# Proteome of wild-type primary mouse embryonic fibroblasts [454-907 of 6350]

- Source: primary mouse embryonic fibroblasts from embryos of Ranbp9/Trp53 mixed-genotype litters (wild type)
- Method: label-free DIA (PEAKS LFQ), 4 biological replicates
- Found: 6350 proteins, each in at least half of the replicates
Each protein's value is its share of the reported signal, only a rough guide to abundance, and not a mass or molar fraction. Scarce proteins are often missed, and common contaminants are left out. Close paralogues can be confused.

| rank | gene | share (ppm) |
| --- | --- | --- |
| 454 | Myof | 410 |
| 455 | Copb2 | 410 |
| 456 | Cand1 | 410 |
| 457 | Myl9 | 410 |
| 458 | Ywhaq | 410 |
| 459 | Lima1 | 410 |
| 460 | Ube2n | 410 |
| 461 | Gm6525 | 410 |
| 462 | Eif4g1 | 410 |
| 463 | Anxa7 | 410 |
| 464 | Marcks | 410 |
| 465 | Mdh1 | 410 |
| 466 | Tuba1c | 410 |
| 467 | Arpc3 | 400 |
| 468 | Dpysl2 | 400 |
| 469 | Pacsin3 | 400 |
| 470 | Aldh18a1 | 400 |
| 471 | Ranbp1 | 400 |
| 472 | Kars1 | 400 |
| 473 | Ppp1ca | 400 |
| 474 | Capns1 | 400 |
| 475 | Pdcd6ip | 400 |
| 476 | Psmc4 | 400 |
| 477 | P4ha2 | 400 |
| 478 | Sf3b1 | 390 |
| 479 | Septin11 | 390 |
| 480 | Mapre1 | 390 |
| 481 | Serpinb6 | 390 |
| 482 | Sparc | 390 |
| 483 | Etfa | 390 |
| 484 | Atp1a4 | 390 |
| 485 | Plod3 | 390 |
| 486 | Lgals3 | 390 |
| 487 | Tmem43 | 390 |
| 488 | Tm9sf3 | 390 |
| 489 | Taldo1 | 380 |
| 490 | U2af2 | 380 |
| 491 | Srm | 380 |
| 492 | Eppk1 | 380 |
| 493 | Khsrp | 380 |
| 494 | Pebp1 | 380 |
| 495 | Glo1 | 380 |
| 496 | Hspa2 | 380 |
| 497 | Acly | 380 |
| 498 | Ube2i | 380 |
| 499 | Eif4b | 380 |
| 500 | Txndc12 | 380 |
| 501 | Prpf19 | 380 |
| 502 | Rnh1 | 380 |
| 503 | Ak2 | 380 |
| 504 | Eif3l | 380 |
| 505 | Etfb | 380 |
| 506 | Psmd2 | 370 |
| 507 | Or6b1 | 370 |
| 508 | Paics | 370 |
| 509 | Nop56 | 370 |
| 510 | Ybx1 | 370 |
| 511 | Ddx39a | 370 |
| 512 | Atp5pb | 370 |
| 513 | Ppa1 | 370 |
| 514 | Eif3g | 370 |
| 515 | Sec23a | 370 |
| 516 | Tm9sf2 | 360 |
| 517 | Cnpy2 | 360 |
| 518 | Akap12 | 360 |
| 519 | Vdac3 | 360 |
| 520 | Pls3 | 360 |
| 521 | Hspb1 | 360 |
| 522 | Snrpb | 360 |
| 523 | Lars1 | 360 |
| 524 | Epb41l2 | 360 |
| 525 | Rcn2 | 360 |
| 526 | Psmc6 | 360 |
| 527 | Pdha1 | 360 |
| 528 | Capza1 | 360 |
| 529 | Hadhb | 360 |
| 530 | Dnaja2 | 360 |
| 531 | Prkcsh | 360 |
| 532 | Gars1 | 360 |
| 533 | Tubb6 | 360 |
| 534 | Lmnb1 | 360 |
| 535 | Arl6ip5 | 360 |
| 536 | Mlec | 360 |
| 537 | Srsf5 | 350 |
| 538 | Tecr | 350 |
| 539 | Eif3f | 350 |
| 540 | Snrpe | 350 |
| 541 | Ddx6 | 350 |
| 542 | Syncrip | 350 |
| 543 | Ddx39b | 350 |
| 544 | Prep | 350 |
| 545 | Etf1 | 350 |
| 546 | Rad23b | 350 |
| 547 | Ddah1 | 350 |
| 548 | Hnrnpa0 | 350 |
| 549 | Ncam1 | 350 |
| 550 | Matr3 | 350 |
| 551 | Psmc5 | 350 |
| 552 | Ruvbl1 | 350 |
| 553 | Gart | 350 |
| 554 | Sec31a | 350 |
| 555 | Ppic | 350 |
| 556 | Cnbp | 340 |
| 557 | Copa | 340 |
| 558 | Eprs1 | 340 |
| 559 | Ddx17 | 340 |
| 560 | Sec22b | 340 |
| 561 | Psmb7 | 340 |
| 562 | H1-1 | 340 |
| 563 | Hsd17b12 | 340 |
| 564 | Snrnp70 | 340 |
| 565 | Psmd1 | 340 |
| 566 | Gng12 | 340 |
| 567 | Ptms | 340 |
| 568 | Col6a1 | 340 |
| 569 | Khdrbs1 | 340 |
| 570 | Psma8 | 330 |
| 571 | Puf60 | 330 |
| 572 | Asns | 330 |
| 573 | Impdh2 | 330 |
| 574 | Pdhb | 330 |
| 575 | Asph | 330 |
| 576 | Tnnc2 | 330 |
| 577 | Atp2a3 | 330 |
| 578 | Ddx1 | 330 |
| 579 | Uba2 | 330 |
| 580 | Gpx1 | 330 |
| 581 | Tmed2 | 330 |
| 582 | Hnrnph1 | 330 |
| 583 | Pdap1 | 330 |
| 584 | Hspg2 | 330 |
| 585 | H1-0 | 330 |
| 586 | Eif3b | 330 |
| 587 | Pttg1ip | 320 |
| 588 | Aars1 | 320 |
| 589 | Tmed10 | 320 |
| 590 | Psma3 | 320 |
| 591 | Tmed9 | 320 |
| 592 | Glrx3 | 320 |
| 593 | Anxa4 | 320 |
| 594 | Arpc5 | 320 |
| 595 | Usp5 | 320 |
| 596 | Sec61a1 | 320 |
| 597 | Hk1 | 320 |
| 598 | Capza2 | 320 |
| 599 | Slc25a24 | 320 |
| 600 | Hadha | 320 |
| 601 | Uqcrc1 | 320 |
| 602 | Ap2b1 | 320 |
| 603 | Txnl1 | 320 |
| 604 | Lpp | 320 |
| 605 | Dpysl3 | 320 |
| 606 | Psmd11 | 320 |
| 607 | Psmd13 | 320 |
| 608 | Acaa1b | 320 |
| 609 | Rab18 | 320 |
| 610 | Cd81 | 320 |
| 611 | Coro1c | 310 |
| 612 | Ak1 | 310 |
| 613 | Ddb1 | 310 |
| 614 | Snrpd1 | 310 |
| 615 | Bicd2 | 310 |
| 616 | Eno2 | 310 |
| 617 | Prdx4 | 310 |
| 618 | Sacm1l | 310 |
| 619 | Atl3 | 310 |
| 620 | Nomo1 | 310 |
| 621 | Basp1 | 310 |
| 622 | Rps27l | 310 |
| 623 | Rsl1d1 | 310 |
| 624 | Golim4 | 310 |
| 625 | Clic4 | 310 |
| 626 | Ehd1 | 310 |
| 627 | RTRAF | 310 |
| 628 | Nudc | 310 |
| 629 | Atp12a | 310 |
| 630 | Sap18 | 310 |
| 631 | Gstp2 | 310 |
| 632 | Raly | 310 |
| 633 | Stmn1 | 310 |
| 634 | Sptbn2 | 310 |
| 635 | Sf3b3 | 310 |
| 636 | Psmd14 | 310 |
| 637 | Psmb2 | 310 |
| 638 | Psmb5 | 300 |
| 639 | Col5a2 | 300 |
| 640 | Ppid | 300 |
| 641 | Snx3 | 300 |
| 642 | Ahcy | 300 |
| 643 | Niban2 | 300 |
| 644 | Cse1l | 300 |
| 645 | Macroh2a1 | 300 |
| 646 | Ctps1 | 300 |
| 647 | Mtdh | 300 |
| 648 | Qars1 | 300 |
| 649 | Eif3d | 300 |
| 650 | Fhl1 | 300 |
| 651 | Gpc4 | 300 |
| 652 | Dnajb11 | 300 |
| 653 | Vps35 | 290 |
| 654 | Man2a1 | 290 |
| 655 | Ruvbl2 | 290 |
| 656 | Rab2a | 290 |
| 657 | Cav3 | 290 |
| 658 | Apex1 | 290 |
| 659 | Rps29 | 290 |
| 660 | Aimp1 | 290 |
| 661 | Cox5b | 290 |
| 662 | Ckb | 290 |
| 663 | Btf3 | 290 |
| 664 | Uqcrc2 | 290 |
| 665 | Ilf3 | 290 |
| 666 | Me1 | 290 |
| 667 | Immt | 290 |
| 668 | Idh3g | 290 |
| 669 | Sf1 | 290 |
| 670 | Suclg1 | 290 |
| 671 | Snrpa1 | 290 |
| 672 | Psmd12 | 290 |
| 673 | Srsf6 | 290 |
| 674 | Lamp1 | 290 |
| 675 | Rcc2 | 290 |
| 676 | Cat | 280 |
| 677 | Usp14 | 280 |
| 678 | Eif4a3 | 280 |
| 679 | Dctn2 | 280 |
| 680 | Pcca | 280 |
| 681 | Tmx1 | 280 |
| 682 | Rab14 | 280 |
| 683 | Atp1b1 | 280 |
| 684 | Asah1 | 280 |
| 685 | Crabp1 | 280 |
| 686 | Sars1 | 280 |
| 687 | Pdia5 | 280 |
| 688 | Lap3 | 280 |
| 689 | Park7 | 280 |
| 690 | Snrnp200 | 280 |
| 691 | Glg1 | 280 |
| 692 | Eif4e | 280 |
| 693 | Pabpc5 | 280 |
| 694 | Actr1a | 280 |
| 695 | Sucla2 | 280 |
| 696 | Hnrnpr | 280 |
| 697 | F3 | 270 |
| 698 | Rab21 | 270 |
| 699 | Cad | 270 |
| 700 | Gtpbp4 | 270 |
| 701 | Mesd | 270 |
| 702 | Ube2m | 270 |
| 703 | Gls | 270 |
| 704 | Skp1 | 270 |
| 705 | Mtap | 270 |
| 706 | Septin9 | 270 |
| 707 | Sec13 | 270 |
| 708 | Rab10 | 270 |
| 709 | Dut | 270 |
| 710 | Ptgs2 | 270 |
| 711 | Cspg4 | 270 |
| 712 | Ogdh | 270 |
| 713 | Nop58 | 270 |
| 714 | Psmd7 | 270 |
| 715 | Api5 | 270 |
| 716 | Pabpc4 | 270 |
| 717 | Oxct1 | 270 |
| 718 | Dnpep | 270 |
| 719 | Picalm | 270 |
| 720 | Mars1 | 270 |
| 721 | Atp5if1 | 260 |
| 722 | Capns2 | 260 |
| 723 | Crtap | 260 |
| 724 | Cdv3 | 260 |
| 725 | Vapb | 260 |
| 726 | Rab6a | 260 |
| 727 | Fubp1 | 260 |
| 728 | Lrpap1 | 260 |
| 729 | Hsd17b4 | 260 |
| 730 | Acot9 | 260 |
| 731 | Psma2 | 260 |
| 732 | Top1 | 260 |
| 733 | Tfrc | 260 |
| 734 | Eif6 | 260 |
| 735 | Akr1b1 | 260 |
| 736 | Hadh | 260 |
| 737 | Rtcb | 260 |
| 738 | Sec11a | 260 |
| 739 | Rbm39 | 260 |
| 740 | Ikbip | 260 |
| 741 | Zmpste24 | 260 |
| 742 | Idh3b | 260 |
| 743 | Rab1b | 260 |
| 744 | Lrpprc | 260 |
| 745 | Nup98 | 260 |
| 746 | Rab34 | 260 |
| 747 | Ctnnd1 | 260 |
| 748 | Grpel1 | 260 |
| 749 | G6pdx | 260 |
| 750 | Rab6b | 260 |
| 751 | Ilk | 260 |
| 752 | Glipr2 | 260 |
| 753 | Ddx3x | 260 |
| 754 | Rpl37a | 260 |
| 755 | Itgav | 260 |
| 756 | Nans | 260 |
| 757 | Por | 260 |
| 758 | Scp2 | 260 |
| 759 | Cpne1 | 260 |
| 760 | Sf3b6 | 250 |
| 761 | Fkbp3 | 250 |
| 762 | Ncstn | 250 |
| 763 | Upf1 | 250 |
| 764 | Parva | 250 |
| 765 | Nasp | 250 |
| 766 | Cd109 | 250 |
| 767 | Psmd3 | 250 |
| 768 | Sod1 | 250 |
| 769 | Fdps | 250 |
| 770 | Snrpa | 250 |
| 771 | Acaa2 | 250 |
| 772 | Acadl | 250 |
| 773 | Pdcl3 | 250 |
| 774 | Clta | 250 |
| 775 | Ahsa1 | 250 |
| 776 | FAM120A | 250 |
| 777 | Kpna2 | 250 |
| 778 | Nsdhl | 250 |
| 779 | U2af1 | 250 |
| 780 | Snrpg | 250 |
| 781 | Pdlim1 | 250 |
| 782 | Ssrp1 | 250 |
| 783 | Ube2d3 | 250 |
| 784 | Psmd4 | 250 |
| 785 | Fkbp2 | 250 |
| 786 | Alyref | 250 |
| 787 | Tmpo | 250 |
| 788 | Eif5 | 250 |
| 789 | Spcs2 | 250 |
| 790 | Bub3 | 250 |
| 791 | Bax | 250 |
| 792 | Fkbp1a | 250 |
| 793 | Anp32a | 250 |
| 794 | Atp6v0d1 | 250 |
| 795 | Ctsa | 250 |
| 796 | Sfxn3 | 250 |
| 797 | Strap | 250 |
| 798 | Cpsf6 | 250 |
| 799 | Pgam2 | 250 |
| 800 | Mif | 240 |
| 801 | Fabp5 | 240 |
| 802 | Tpp2 | 240 |
| 803 | Rbms1 | 240 |
| 804 | Gaa | 240 |
| 805 | Pcolce | 240 |
| 806 | Cbx3 | 240 |
| 807 | Nudt21 | 240 |
| 808 | Mcm5 | 240 |
| 809 | Ilf2 | 240 |
| 810 | Pnp | 240 |
| 811 | Cnpy4 | 240 |
| 812 | Psme3 | 240 |
| 813 | Fau | 240 |
| 814 | Sarnp | 240 |
| 815 | P3h1 | 240 |
| 816 | Cdc37 | 240 |
| 817 | Emd | 240 |
| 818 | Pitrm1 | 240 |
| 819 | Qki | 240 |
| 820 | Farsb | 240 |
| 821 | Supt16h | 240 |
| 822 | Myadm | 240 |
| 823 | Esyt2 | 240 |
| 824 | Rcc1 | 240 |
| 825 | Ube2l3 | 240 |
| 826 | Psmb3 | 240 |
| 827 | Rangap1 | 240 |
| 828 | Atp4a | 240 |
| 829 | Gmps | 240 |
| 830 | Lrrfip1 | 240 |
| 831 | Surf4 | 240 |
| 832 | Ipo7 | 240 |
| 833 | Igf2bp2 | 240 |
| 834 | Mapk1 | 240 |
| 835 | Mcm7 | 240 |
| 836 | Eftud2 | 230 |
| 837 | Mtch2 | 230 |
| 838 | Psma5 | 230 |
| 839 | Ppp1cb | 230 |
| 840 | Ndufs1 | 230 |
| 841 | Mthfd1l | 230 |
| 842 | Tnc | 230 |
| 843 | Ncln | 230 |
| 844 | Cope | 230 |
| 845 | Eif3i | 230 |
| 846 | Ndufb10 | 230 |
| 847 | Acat1 | 230 |
| 848 | Gspt1 | 230 |
| 849 | Sec24d | 230 |
| 850 | Tra2b | 230 |
| 851 | Uso1 | 230 |
| 852 | Sugt1 | 230 |
| 853 | Chchd3 | 230 |
| 854 | Csnk2b | 230 |
| 855 | Prpf8 | 230 |
| 856 | Fkbp4 | 230 |
| 857 | Psmd6 | 230 |
| 858 | Atp1b3 | 230 |
| 859 | Ube2k | 230 |
| 860 | Yars1 | 230 |
| 861 | Psmb4 | 230 |
| 862 | Dnajc3 | 230 |
| 863 | Mfge8 | 230 |
| 864 | Gnas | 230 |
| 865 | Ap2a2 | 230 |
| 866 | Ergic1 | 230 |
| 867 | Eif2s3x | 230 |
| 868 | Atp8b3 | 230 |
| 869 | Eef1e1 | 230 |
| 870 | Mat2a | 230 |
| 871 | Eif3j2 | 230 |
| 872 | Hprt1 | 230 |
| 873 | Cd63 | 220 |
| 874 | Cyp51a1 | 220 |
| 875 | Cd9 | 220 |
| 876 | Hsph1 | 220 |
| 877 | Mcm3 | 220 |
| 878 | Naa15 | 220 |
| 879 | Faf2 | 220 |
| 880 | Ybx3 | 220 |
| 881 | Ppm1g | 220 |
| 882 | Copg1 | 220 |
| 883 | Rpl22l1 | 220 |
| 884 | Psmd8 | 220 |
| 885 | Mvp | 220 |
| 886 | Pafah1b2 | 220 |
| 887 | Rexo2 | 220 |
| 888 | Wasf2 | 220 |
| 889 | Crip2 | 220 |
| 890 | Tars1 | 220 |
| 891 | Aacs | 220 |
| 892 | Cthrc1 | 220 |
| 893 | Fhl2 | 220 |
| 894 | Sf3b2 | 220 |
| 895 | Cacybp | 220 |
| 896 | Tmx3 | 220 |
| 897 | Arf1 | 220 |
| 898 | Umps | 220 |
| 899 | Rdx | 220 |
| 900 | Slc25a11 | 220 |
| 901 | Srsf10 | 220 |
| 902 | Rer1 | 220 |
| 903 | Arf6 | 220 |
| 904 | Cars1 | 220 |
| 905 | Bag2 | 220 |
| 906 | Tpd52l2 | 220 |
| 907 | Sqstm1 | 220 |